**DHX35 – Probable ATP-dependent RNA helicase DHX35 in Homo sapiens**

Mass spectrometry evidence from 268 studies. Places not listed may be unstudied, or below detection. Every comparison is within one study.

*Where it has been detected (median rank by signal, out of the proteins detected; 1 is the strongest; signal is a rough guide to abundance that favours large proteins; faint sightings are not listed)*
* SK-MEL-147 cells; #1200 of 8000 (1 study)
* BLM cells; #1300 of 7700 (1 study)
* NCI-H2030 cells; #1300 of 7900 (1 study)
* iPSC-derived midbrain progenitor cells; #1500 of 6700 (1 study)
* OVCAR-8 cells; #1600 of 6300 (2 studies, 370 to 2900)
* D283 Med cells; #2000 of 9600 (1 study)
* SUM159PT cells; #1900 of 6000 (2 studies, 1800 to 1900)
* MDA-MB-231-LM2 cells; #1900 of 5600 (1 study)
* SK-BR-3 cells; #2000 of 5600 (1 study)
* NCI-H1975 cells; #2400 of 7900 (1 study)
* tumor pericytes; #2100 of 5600 (1 study)
* HL-60 cells; #2100 of 5600 (2 studies, 1900 to 2300)
* Flp-In 293 cells; #2400 of 7700 (1 study)
* SW1463 cells; #2900 of 8600 (1 study)
* KM12 cells; #2600 of 6700 (1 study)
* A431 cells; #2900 of 8000 (2 studies, 2200 to 3700)
* iPSC-derived macrophages; #3200 of 9100 (1 study)
* SK-MEL-28 cells; #3500 of 11000 (1 study)
* THP-1 macrophages; #2700 of 6300 (2 studies, 2000 to 3500)
* MDA-MB-468 cells; #3100 of 8200 (2 studies, 2300 to 4000)
* Huh7 cells (Homo sapiens with MERS coronavirus); #2900 of 6900 (1 study)
* Merkel cell carcinoma xenograft tumor (Homo sapiens with Mus musculus); #3600 of 11000 (1 study)
* Caco-2 cells; #3000 of 7100 (2 studies, 1600 to 4400)
* induced neurons; #3200 of 7600 (3 studies, 3100 to 5100)
* NCI-H1568 cells; #3100 of 7200 (1 study)
* NCI-H660 cells; #3600 of 9500 (1 study)
* OECM-1 cells; #3100 of 6700 (1 study)
* KM12C cells; #3200 of 6800 (1 study)
* KM12L4a cells; #2900 of 5600 (1 study)
* cervical squamous cell carcinoma cells; #3100 of 6300 (1 study)
* LS180 cells; #4100 of 11000 (1 study)
* 1321N1 cells; #4100 of 11000 (1 study)
* SW480 cells; #3500 of 7900 (5 studies, 2800 to 4600)
* THP-1 macrophages (Homo sapiens with Vaccinia virus); #3400 of 7200 (1 study)
* NCI-H23 cells; #3100 of 6100 (2 studies, 1900 to 4400)
* GP2d cells; #3300 of 6700 (1 study)
* glioma stem cells; #3800 of 8500 (2 studies, 3500 to 4100)
* TEX cells; #3400 of 6800 (1 study)
* A549 cells (Homo sapiens with Influenza A virus); #3900 of 8800 (2 studies, 3100 to 4700)
* Flp-In T-REx 293 cells; #3800 of 8300 (1 study)
* SU.86.86 cells; #3700 of 7900 (1 study)
* A549-ACE2 cells (Homo sapiens with Severe acute respiratory syndrome coronavirus 2); #3300 of 6300 (1 study)
* HCCLM3 cells; #3200 of 5800 (1 study)
* KM12SM cells; #3500 of 6700 (1 study)
* MOLT-4 cells; #3200 of 5600 (2 studies, 2500 to 3900)
* SaOS-2 cells; #3100 of 5400 (2 studies, 1800 to 4500)
* LS1034 cells; #3800 of 7900 (1 study)
* skin tumor; #3500 of 6500 (1 study)
* MIA PaCa-2 cells; #3600 of 6800 (5 studies, 2300 to 4800)
* LS174T cells; #3400 of 6000 (1 study)
* iPSC-derived cardiomyocytes; #4600 of 11000 (1 study)
* LM2 cells; #3800 of 7400 (1 study)
* Panc-1 cells; #3700 of 7100 (4 studies, 2900 to 5600)
* HMy2.C1R cells; #3900 of 7700 (1 study)
* NALM-6 cells; #4000 of 8100 (1 study)
* A673 cells; #3500 of 6300 (1 study)
* A549-ACE2 cells; #3600 of 6300 (1 study)
* THP-1 cells; #3500 of 6100 (6 studies, 3100 to 3900)
* EBC-1 cells; #3800 of 7100 (1 study)
* Jurkat cells; #4000 of 7500 (9 studies, middle half 3300 to 4100)
* A375 cells; #4100 of 8000 (5 studies, 2500 to 5000)
* Panc 10.05 cells; #3400 of 5500 (1 study)
* LNCaP cells; #4100 of 7800 (2 studies, 3200 to 4900)
* MCF10A cells; #4000 of 7500 (2 studies, 2300 to 5800)
* K029A cells; #3700 of 6300 (1 study)
* lymphoma cell lines; #4400 of 9100 (1 study)
* HMC3 cells; #4200 of 8100 (2 studies, 4000 to 4400)
* neural stem cells; #4400 of 8400 (2 studies, 3900 to 4800)
* Hs 578T cells; #3500 of 5500 (1 study)
* HepG2 cells; #4300 of 8200 (8 studies, middle half 3700 to 4600)
* CD4+ T cells; #4200 of 7700 (2 studies, 3200 to 5100)
* SW620 cells; #4100 of 7300 (2 studies, 3400 to 4800)
* MDA-MB-231 cells; #3900 of 6500 (10 studies, middle half 3200 to 4400)
* A549 cells (Homo sapiens with Simian adenovirus Y25 with Severe acute respiratory syndrome coronavirus 2); #3800 of 6400 (1 study)
* BT-474 cells; #4200 of 7700 (2 studies, 2500 to 6000)
* Hep3B2.1-7 cells; #4000 of 6600 (1 study)
* HT-29 cells; #4700 of 9100 (3 studies, 3800 to 5300)
* pancreatic cancer cells; #4100 of 7000 (2 studies, 3600 to 4600)
* COR-L24 cells; #4500 of 8500 (1 study)
* HT-1080 cells; #4600 of 8500 (2 studies, 4400 to 4700)
* SNU-423 cells; #4000 of 6600 (1 study)
* KYSE-270 cells; #4500 of 8300 (1 study)
* MEG-01 cells; #4300 of 7400 (1 study)
* Huh7 cells; #4400 of 7900 (6 studies, 3000 to 5200)
* BT-20 cells; #4500 of 8100 (1 study)
* N/TERT-1 keratinocytes; #4200 of 6900 (1 study)
* A-498 cells; #4300 of 7400 (1 study)
* IMR-90 cells; #4400 of 7500 (1 study)
* LP-1 cells; #4600 of 8100 (1 study)
* Calu-3 cells (Homo sapiens with Severe acute respiratory syndrome coronavirus 2); #4400 of 7400 (3 studies, 3700 to 4800)
* CD8+ CAR-T cells; #4100 of 6400 (1 study)
* A549-hACE2 cells (Homo sapiens with Severe acute respiratory syndrome coronavirus 2); #4200 of 6700 (1 study)
* osteosarcoma cells; #4300 of 7100 (1 study)
* HAP1 cells; #4400 of 7400 (6 studies, 2100 to 4800)
* HEK293T cells; #4600 of 8000 (8 studies, middle half 4000 to 5100)
* TIG-3 cells; #4200 of 6700 (1 study)
* medulloblastoma; #4700 of 8200 (1 study)
* SNU-C5 cells; #4600 of 8000 (1 study)
* proximal tubular epithelial cells; #4100 of 6400 (1 study)
* Caco-2 cells (Homo sapiens with Severe acute respiratory syndrome coronavirus 2); #4400 of 7400 (1 study)
* K562 cells; #4500 of 7700 (8 studies, middle half 3600 to 4800)
* A549-hACE2 cells; #4200 of 6700 (1 study)
* medulloblastoma tumor; #4700 of 8300 (1 study)
* EA.hy926 cells; #4600 of 7900 (2 studies, 4500 to 4700)
* MM.1S cells; #4600 of 7600 (2 studies, 4400 to 4800)
* Calu-3 cells; #4500 of 7400 (2 studies, 4300 to 4700)
* SNU-C5 cells (Homo sapiens with Escherichia coli); #5000 of 9100 (1 study)
* fibroblasts; #4600 of 7600 (1 study)
* HCT116 cells; #4600 of 7600 (10 studies, middle half 4200 to 4800)
* cancer cell lines; #4500 of 7300 (1 study)
* RKO cells; #4500 of 7300 (1 study)
* H441 cells; #4700 of 7700 (2 studies, 4600 to 4800)
* MFM223 and MDA-MB-231 cells; #4400 of 6900 (1 study)
* PSN1 cells; #5000 of 8900 (1 study)
* SW1990 cells; #4500 of 7000 (1 study)
* MV4-11 cells; #4600 of 7400 (3 studies, 4500 to 5100)
* DU145 cells; #4200 of 6000 (1 study)
* RC-K8 cells; #4700 of 7800 (1 study)
* A549 cells; #4700 of 7500 (11 studies, middle half 4200 to 5100)
* U2OS cells; #4800 of 8000 (5 studies, 3800 to 5800)
* induced pluripotent stem cells; #4800 of 7800 (8 studies, middle half 3700 to 5000)
* OCI-Ly1 cells; #4800 of 7900 (1 study)
* HEK293 cells; #4800 of 7700 (15 studies, middle half 4100 to 5000)
* renal proximal tubular epithelial cells; #4700 of 7500 (1 study)
* renal proximal tubular epithelial cells (Homo sapiens with BK polyomavirus); #4700 of 7500 (1 study)
* urothelial cells; #4700 of 7500 (1 study)
* VCaP cells; #4600 of 7100 (1 study)
* Huh7 cells (Homo sapiens with Severe acute respiratory syndrome coronavirus 2); #4800 of 7600 (1 study)
* SH-SY5Y cells; #4900 of 8000 (8 studies, middle half 4400 to 5300)
* iPSC-derived endothelial cells; #4500 of 6700 (1 study)
* SK-MEL-2 cells; #4500 of 6600 (1 study)
* embryonic stem cells; #5000 of 8100 (4 studies, 4300 to 6000)
* GAMG cells; #4500 of 6600 (1 study)
* T-ALL cells; #4800 of 7500 (1 study)
* H460 cells; #4500 of 6500 (1 study)
* A2780 cells; #4800 of 7300 (1 study)
* prostate cancer cells; #5500 of 9600 (1 study)
* Huh7 cells (Homo sapiens with SARS coronavirus); #4500 of 6500 (1 study)
* MCF-7 cells; #4900 of 7800 (10 studies, middle half 4400 to 5300)
* foreskin fibroblasts; #5300 of 9000 (1 study)
* DLD-1 cells; #5300 of 8900 (3 studies, 4100 to 5700)
* giant cell tumor of bone cells; #4700 of 7000 (1 study)
* kidney tubular epithelial cells; #5400 of 9200 (1 study)
* urothelial cells (Homo sapiens with BK polyomavirus); #4900 of 7500 (1 study)
* MEL202 R625G-DEG cells; #5000 of 7900 (1 study)
* KBM-7 cells; #4900 of 7500 (1 study)
* iPSC-derived neuronal cells; #4900 of 7600 (1 study)
* SEM cells; #5100 of 8100 (1 study)
* LPS141 cells; #4600 of 6600 (1 study)
* hESC-derived organoids; #4900 of 7200 (1 study)
* 293T cells; #5000 of 7600 (1 study)
* 293T cells (Homo sapiens with Severe acute respiratory syndrome coronavirus 2); #5100 of 7600 (1 study)
* PC-3 cells; #5300 of 8300 (2 studies, 5100 to 5500)
* DAOY cells; #4900 of 7000 (1 study)
* mobilized peripheral blood CD34+ cells; #5300 of 8300 (1 study)
* JJN-3 cells; #5400 of 8400 (1 study)
* OPM-2 cells; #5300 of 8100 (1 study)
* lentoid bodies; #5500 of 8700 (1 study)
* iPSC-derived neurons; #5100 of 7600 (2 studies, 4600 to 5700)
* iPSC-derived dopaminergic neurons; #5500 of 8800 (1 study)
* trophectoderm-like cells; #5500 of 8600 (1 study)
* embryoid bodies; #5000 of 7200 (1 study)
* HaCaT cells; #5700 of 9000 (2 studies, 5600 to 5700)
* leukemic stem/progenitor cells; #5300 of 7800 (1 study)
* cultured cancer cells; #5600 of 8300 (1 study)
* MD55A3 cells; #5400 of 7700 (1 study)
* mammary xenograft tumor (Homo sapiens with Mus musculus); #5600 of 8300 (1 study)
* lung; #5800 of 8800 (1 study)
* iPSC-derived neural cells; #5700 of 8300 (1 study)
* T-REx-293 cells; #5900 of 8900 (1 study)
* HEK293 Flp-In cells; #5900 of 8400 (1 study)

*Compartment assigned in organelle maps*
* nucleus; U2OS cells, NCI-H1568 cells, NCI-H2009 cells, Flp-In 293 cells, HEK293 cells, CFBE41o- cells
* nucleosol; HCC827 cells, MCF7 cells

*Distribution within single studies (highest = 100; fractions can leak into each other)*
* HCC1599 cells 100, HCC2157 cells 76, MDA-MB-231 cells 73, MDA-MB-453 cells 72, down to HCC1937 cells 52
* SU.86.86 cells 100, COR-L24 cells 65, KYSE-270 cells 59, TT cells 20
* Jurkat cells 100, SK-MEL-147 cells 91, BLM cells 84, NCI-H2030 cells 83, down to NCI-H1975 cells 36
* fractions of neural stem cells: nucleus 100, whole 44, cytosol 36
* NOMO-1 cells 100, MOLM-16 cells 92, K562 cells 48
* fractions of MDA-MB-231 cells: small extracellular vesicles 100, large extracellular vesicles 57, blebbisomes 53, motile vesicles 44

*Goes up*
* colorectal carcinoma tissue vs colorectal adenoma tissue; colorectal cancer vs adenoma: 1.5x (n=30)
* laser-microdissected epithelial cells from human fallopian tube lesions and high-grade serous carcinoma; invasive carcinoma vs FOXJ1-negative epithelium: 2.1x (n=6)
* human induced pluripotent stem cells 201B7 vs human dermal fibroblasts HDF1388 in culture; iPSC 201B7 vs parental dermal fibroblasts: 3.3x (n=3)
* human K029A melanoma cells; chronic BRAF-inhibitor resistant vs parental, both DMSO-treated: 1.3x (n=3)
* human K562 chronic myeloid leukemia cells and their imatinib-resistant derivative ImR; imatinib-resistant ImR vs parental K562, both drug-free: 1.3x (n=4)
* early-stage non-small cell lung cancer tumours; large cell neuroendocrine carcinoma vs adenocarcinoma: 1.3x (n=10)
* human MDA-MB-231 breast cancer cells; WEHI-092 (6 h) vs DMSO: 1.9x (n=5)
* human PaTu-8902 pancreatic cancer cells; 5 uM brequinar (7 days) vs DMSO: 1.4x (n=3)
* PMA-differentiated human THP-1 macrophages; MVA infection with cytosine arabinoside (12 h) vs mock-infected (12 h): 1.3x (n=2)

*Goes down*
* 10-week cortical organoids differentiated from human induced pluripotent stem cells vs human induced pluripotent stem cells (UCLiOO017-A-1 line); cortical organoids (IDMA medium) vs undifferentiated iPSCs: 2.2x (n=3)
* human HCT116 cells; indisulam (24 h) vs DMSO: 2.5x (n=6)
* human HEK293 cells; FLAG-UPF3A overexpression vs wild type: quantified only in wild type (n=4)
* human HT-29 colorectal adenocarcinoma cells; 25 µM mitragynine (24 h) vs DMSO vehicle: 1.9x (n=5)
* proliferative early-passage human IMR90 lung fibroblasts; Inflachromene (5 days) vs untreated: 1.5x (n=3)
* proliferative early-passage human IMR90 lung fibroblasts; DMAG-17 (3 days) vs untreated: 1.6x (n=3)
* induced hepatocytes differentiated from human iPSCs in culture vs human induced pluripotent stem cells; induced hepatocytes vs iPSCs, both control: 1.6x (n=5)
* human hiPSC-derived Ngn2-induced neurons vs human hiPSCs; Ngn2-induced neurons (18 days) vs hiPSCs: 1.8x (n=2)
* H9 human embryonic stem cells differentiating into induced neurons by NGN2 induction; day 1 vs day 0 of neuronal differentiation: 1.4x (n=2)
* H9 human embryonic stem cells differentiating into induced neurons by NGN2 induction; day 2 vs day 0 of neuronal differentiation: 1.5x (n=2)
* H9 human embryonic stem cells differentiating into induced neurons by NGN2 induction; day 4 vs day 0 of neuronal differentiation: 1.4x (n=2)
* H9 human embryonic stem cells differentiating into induced neurons by NGN2 induction; day 6 vs day 0 of neuronal differentiation: 1.6x (n=2); this study has 3 more such comparisons
* human KOLF2.1J iPSCs differentiated into neurons in culture; day 28 of neuronal differentiation vs undifferentiated iPSCs: 2.2x (n=5)
* human Ff-I01 iPSCs differentiated into hepatocyte-like cells in 2D culture; day 13 of differentiation vs day 0 iPSCs: 1.5x (n=3)
* human Ff-I01 iPSCs differentiated into hepatocyte-like cells in 2D culture; day 21 of differentiation vs day 0 iPSCs: 1.8x (n=3)
* lysosomes isolated by Lyso-IP from human K562 CRISPRi cells (total lysosomal extract); ATP6V1E1 knockdown vs non-targeting control: 3x (n=3)
* human MDA-MB-231 breast cancer cells; palbociclib (7 days) vs DMSO, in serum-containing medium: 1.5x (n=2)
* human MDA-MB-231 breast cancer cells; palbociclib (7 days) vs DMSO, serum-free medium for the last 24 h: 1.5x (n=3)
* human MDA-MB-231 triple-negative breast cancer cells; radioresistant vs parental (radiosensitive): 1.9x (n=3)
* human WI-38 fibroblast cells; aging vs control: 1.7x

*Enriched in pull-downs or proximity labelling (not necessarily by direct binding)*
* glutathione-Sepharose pull-downs from human 293T cell lysate; GST-Spike tail (1237-1273) pull-down vs GST alone: quantified only in Full tail (n=3)
* streptavidin pull-downs of biotinylated proteins from human AD-293 cells transiently expressing BirA* fusions, grown with biotin; BirA*-TLK2 pull-down vs BirA* alone: 18x (n=9)
* streptavidin pull-downs of biotinylated proteins from human HEK293 Flp-In T-REx cells expressing Myc-UltraID constructs; full-length RNPS1-UltraID vs NLS-UltraID control: quantified only in RNPS1 full-length (n=4)
* streptavidin pull-downs from human HEK293 cells; tLT330-BirA*Flag pull-down vs BirA*Flag alone: 5.7x (n=3)
* anti-FLAG pull-downs from human HEK293T cells; FLAG-Nup50 (aa 1-120) pull-down vs empty vector: 2x (n=3)
* Af1521 macrodomain pull-downs from human HEK293T cells expressing YFP-PARP14 vs empty control-bead pull-downs from human HEK293T cells expressing YFP-PARP14; Af1521 beads vs empty beads, with wild-type PARP14 expressed: quantified only in WT Af1521 (n=5, technical repeats)
* anti-GFP pull-downs from human HEK293T cells; SRRM2-mVenus pull-down vs mVenus alone: 8.8x (n=3)
* anti-GFP pull-downs from human HEK293T cells; SRRM2 S1444P-mVenus pull-down vs mVenus alone: 9.2x (n=3)
* anti-GFP pull-downs from human MDA-MB-231 cells expressing SRSF7-GFP vs anti-GFP pull-downs from human MDA-MB-231 cells expressing GFP; SRSF7-GFP pull-down vs GFP alone, both with DMSO-free untreated cells: quantified only in SRSF7-GFP DMSO (n=4)
* pull-downs from nuclear and chromatin lysates of human THP-1 cells; CDK11 pull-down vs rabbit IgG, DMSO-treated cells: quantified only in CDK11 DMSO (n=3)
* BioID proximity-labelled proteins from human T-REx HEK293 cells; NS5 BioID vs negative control: 18x (n=4)

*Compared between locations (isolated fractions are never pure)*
* Homo sapiens CD4+ T cells; nucleus vs cytosol, resting cells: 2.2x higher (n=3)
* Homo sapiens foreskin fibroblasts; nuclear vs cytoplasmic fraction, mock-infected: 3.9x higher (n=3)
* Homo sapiens HEK293F cells; nuclear fraction vs cytoplasmic fraction: 5.6x higher (n=4)
* Homo sapiens; HLE cells vs PH5CH hepatocytes: 1.8x higher (n=3)
* extracellular vesicles from human MDA-MB-231 breast cancer cells; MoVes vs small EVs: 2.1x lower (n=3)
* human neural stem cells; nucleus vs whole cell input: 2.1x higher (n=4)
* human neural stem cells; nucleus vs cytosol: 2.6x higher (n=4)